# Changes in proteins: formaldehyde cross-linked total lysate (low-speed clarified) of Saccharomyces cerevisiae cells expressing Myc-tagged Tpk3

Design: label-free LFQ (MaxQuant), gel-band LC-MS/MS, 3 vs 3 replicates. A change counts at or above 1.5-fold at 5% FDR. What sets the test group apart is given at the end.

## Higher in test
gene,accession,protein,factor,same_direction_in
ALD3,P54114,Aldehyde dehydrogenase [NAD(P)+] 2,130-fold,3/3
RTN2,Q12443,Reticulon-like protein 2,47-fold,3/3
HSP42,Q12329,Heat shock protein 42,21-fold,3/3
TKL2,P33315,Transketolase 2,16-fold,3/3
MSC1,Q03104,Meiotic sister chromatid recombination protein 1,14-fold,3/3
HSP104,P31539,Heat shock protein 104,11-fold,3/3
HSP78,P33416,"Heat shock protein 78, mitochondrial",9.3-fold,3/3
PGM2,P37012,Phosphoglucomutase 2,8.5-fold,3/3
OM45,P16547,Mitochondrial outer membrane protein OM45,7.7-fold,3/3
HSP82,P02829,ATP-dependent molecular chaperone HSP82,7.1-fold,3/3
CTT1,P06115,Catalase T,6.4-fold,3/3
DCS2,Q12123,Inactive diphosphatase DCS2,5.8-fold,3/3
YJR096W,P47137,Uncharacterized oxidoreductase YJR096W,5.3-fold,3/3
SSE2,P32590,Heat shock protein homolog SSE2,4.6-fold,3/3
SSA4,P22202,Heat shock protein SSA4,4.6-fold,3/3
GRE3,P38715,NADPH-dependent aldose reductase GRE3,4.3-fold,3/3
AIM17,P23180,Probable oxidoreductase AIM17,4.2-fold,3/3
NCE103,P53615,Carbonic anhydrase,3.9-fold,3/3
ERO1,Q03103,Endoplasmic oxidoreductin-1,3.9-fold,3/3
GCY1,P14065,Glycerol 2-dehydrogenase (NADP(+)),3.7-fold,3/3
RPF1,P38805,Ribosome production factor 1,3.5-fold,2/2
TSL1,P38427,Trehalose synthase complex regulatory subunit TSL1,3.4-fold,3/3
ARO9,P38840,Aromatic amino acid aminotransferase 2,3.4-fold,3/3
HXK1,P04806,Hexokinase-1,3.4-fold,3/3
SDS24,P38314,Protein SDS24,3.3-fold,3/3
ALD4,P46367,"Potassium-activated aldehyde dehydrogenase, mitochondrial",3.3-fold,3/3
CPR6,P53691,Peptidyl-prolyl cis-trans isomerase CPR6,3.2-fold,3/3
SSA1,P10591,Heat shock protein SSA1,3.1-fold,3/3
GLC3,P32775,"1,4-alpha-glucan-branching enzyme",3-fold,3/3
STI1,P15705,Heat shock protein STI1,2.9-fold,3/3
GLK1,P17709,Glucokinase-1,2.9-fold,3/3
ZPR1,P53303,Zinc finger chaperone ZPR1,2.8-fold,3/3
NNR2,P36059,ATP-dependent (S)-NAD(P)H-hydrate dehydratase,2.8-fold,3/3
GAD1,Q04792,Glutamate decarboxylase,2.8-fold,3/3
TPS1,Q00764,"Alpha,alpha-trehalose-phosphate synthase [UDP-forming] 56 kDa subunit",2.7-fold,3/3
KAR2,P16474,Endoplasmic reticulum chaperone BiP,2.6-fold,3/3
TDH1,P00360,Glyceraldehyde-3-phosphate dehydrogenase 1,2.6-fold,3/3
NTH1,P32356,Cytosolic neutral trehalase,2.5-fold,3/3
MDJ1,P35191,"DnaJ homolog 1, mitochondrial",2.5-fold,3/3
DAK1,P54838,Dihydroxyacetone kinase 1,2.5-fold,3/3
GDB1,Q06625,Glycogen debranching enzyme,2.5-fold,3/3
CYB2,P00175,L-lactate dehydrogenase (cytochrome),2.4-fold,3/3
GOR1,P53839,Glyoxylate reductase 1,2.4-fold,3/3
YMR196W,Q04336,Uncharacterized protein YMR196W,2.3-fold,3/3
BDH1,P39714,"(R,R)-butanediol dehydrogenase",2.3-fold,3/3
PNC1,P53184,Nicotinamidase,2.3-fold,3/3
GLO1,P50107,Glyoxalase I,2.3-fold,3/3
SIS1,P25294,Protein SIS1,2.2-fold,3/3
MPD1,Q12404,Protein disulfide-isomerase MPD1,2.2-fold,3/3
AMS1,P22855,Alpha-mannosidase,2.2-fold,3/3
GSY2,P27472,Glycogen [starch] synthase isoform 2,2.2-fold,3/3
CAR2,P07991,Ornithine aminotransferase,2.1-fold,3/3
AHA1,Q12449,Hsp90 co-chaperone AHA1,2.1-fold,3/3
YIL108W,P40483,Putative zinc metalloproteinase YIL108W,2.1-fold,2/2
HSC82,P15108,ATP-dependent molecular chaperone HSC82,2.1-fold,3/3
CUZ1,P53899,CDC48-associated ubiquitin-like/zinc finger protein 1,2.1-fold,3/3
HSP10,P38910,"10 kDa heat shock protein, mitochondrial",2-fold,3/3
PRX1,P34227,"Peroxiredoxin PRX1, mitochondrial",2-fold,3/3
ENO1,P00924,Enolase 1,2-fold,3/3
PBI2,P0CT04,Protease B inhibitor 2,2-fold,3/3
SOF1,P33750,Protein SOF1,2-fold,3/3
HCH1,P53834,Hsp90 co-chaperone HCH1,1.9-fold,3/3
RNY1,Q02933,Ribonuclease T2-like,1.9-fold,3/3
YDL124W,Q07551,NADPH-dependent alpha-keto amide reductase,1.9-fold,3/3
EMI2,Q04409,Putative glucokinase-2,1.9-fold,3/3
GPH1,P06738,Glycogen phosphorylase,1.9-fold,3/3
SET5,P38890,Histone-lysine N-methyltransferase SET5,1.8-fold,2/2
HSP60,P19882,"Heat shock protein 60, mitochondrial",1.8-fold,3/3
SSA2,P10592,Heat shock protein SSA2,1.8-fold,3/3
TPS2,P31688,Trehalose-phosphatase,1.8-fold,3/3
AHP1,P38013,Peroxiredoxin AHP1,1.8-fold,3/3
SOD2,P00447,"Superoxide dismutase [Mn], mitochondrial",1.8-fold,3/3
ACH1,P32316,Acetyl-CoA hydrolase,1.7-fold,3/3
PDI1,P17967,Protein disulfide-isomerase,1.7-fold,3/3
SGT2,Q12118,Small glutamine-rich tetratricopeptide repeat-containing protein 2,1.7-fold,3/3
GPI8,P49018,GPI-anchor transamidase,1.7-fold,2/2
UGP1,P32861,UTP--glucose-1-phosphate uridylyltransferase,1.7-fold,3/3
MRP8,P35719,Uncharacterized protein MRP8,1.7-fold,3/3
TY2B-C/TY2B-LR1,P25384,Transposon Ty2-C Gag-Pol polyprotein,1.7-fold,3/3
DCS1,Q06151,m7GpppX diphosphatase,1.7-fold,3/3
APE1,P14904,Vacuolar aminopeptidase 1,1.7-fold,3/3
NCR1,Q12200,NPC intracellular sterol transporter 1-related protein 1,1.7-fold,2/2
CTR1,P49573,Copper transport protein CTR1,1.7-fold,2/2
TSA1,P34760,Peroxiredoxin TSA1,1.6-fold,3/3
CIT1,P00890,"Citrate synthase, mitochondrial",1.6-fold,3/3
URA8,P38627,CTP synthase 2,1.6-fold,3/3
SIM1,P40472,Probable secreted beta-glucosidase SIM1,1.6-fold,3/3
YAK1,P14680,Dual specificity protein kinase YAK1,1.6-fold,3/3
GCV1,P48015,"Aminomethyltransferase, mitochondrial",1.6-fold,3/3
LSP1,Q12230,Sphingolipid long chain base-responsive protein LSP1,1.6-fold,3/3
GPD1,Q00055,Glycerol-3-phosphate dehydrogenase [NAD(+)] 1,1.6-fold,3/3
MBF1,O14467,Multiprotein-bridging factor 1,1.6-fold,3/3
YDJ1,P25491,Mitochondrial protein import protein MAS5,1.6-fold,3/3
IML2,P47031,Inclusion body clearance protein IML2,1.6-fold,3/3
SSE1,P32589,Heat shock protein homolog SSE1,1.5-fold,3/3
MDH3,P32419,"Malate dehydrogenase, peroxisomal",1.5-fold,3/3

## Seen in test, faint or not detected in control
symbol,accession,protein_name,replicates_detected
HSP26,P15992,Heat shock protein 26,3/3
FMP45,Q07651,SUR7 family protein FMP45,3/3
OPI10,Q08202,Protein OPI10,3/3
GND2,P53319,"6-phosphogluconate dehydrogenase, decarboxylating 2",3/3
HSP30,P25619,30 kDa heat shock protein,3/3
SSA3,P09435,Heat shock protein SSA3,3/3
ARO10,Q06408,Transaminated amino acid decarboxylase,3/3
RTC3,P38804,Restriction of telomere capping protein 3,3/3
YPK2,P18961,Serine/threonine-protein kinase YPK2/YKR2,3/3
YLR149C,Q99296,Uncharacterized protein YLR149C,3/3

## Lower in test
gene,accession,name,factor,same_direction_in
VMA5,P31412,V-type proton ATPase subunit C,1.9-fold,3/3
SUR7,P54003,Protein SUR7,1.8-fold,3/3
TY1B-JR2,P47100,Transposon Ty1-JR2 Gag-Pol polyprotein,1.7-fold,2/2
MRPL10,P36520,Large ribosomal subunit protein uL15m,1.7-fold,3/3
GNP1,P48813,High-affinity glutamine permease,1.7-fold,3/3
MNN1,P39106,"Alpha-1,3-mannosyltransferase MNN1",1.6-fold,3/3
TIF4631,P39935,Eukaryotic initiation factor 4F subunit p150,1.6-fold,3/3
EXG1,P23776,"Glucan 1,3-beta-glucosidase I/II",1.6-fold,3/3
PBP1,P53297,PAB1-binding protein 1,1.6-fold,3/3
NUM1,Q00402,Nuclear migration protein NUM1,1.5-fold,3/3

What differed: heat stress (39 C) vs unstressed. Yeast cells expressing Myc-tagged Tpk3, a catalytic subunit of protein kinase A, were either shifted to 39 °C or left at normal growth temperature. Extracts were cross-linked with formaldehyde and cleared of debris at low speed, giving a total lysate. PKA activity normally restrains the general stress response, and heat triggers both the heat-shock and the stress-responsive gene programmes in yeast.

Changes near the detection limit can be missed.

Heat shock proteins and chaperones dominate the increases: HSP104, HSP78, HSP82, HSP42, SSA4 and SSE2, with HSP26, HSP30 and SSA3 detected only after heat. Stress-responsive enzymes of trehalose and glycogen metabolism (TSL1, PGM2, GLC3, GSY2), catalase T (CTT1) and aldehyde dehydrogenases (ALD3, ALD4) also rise. This pattern matches the known yeast environmental stress response.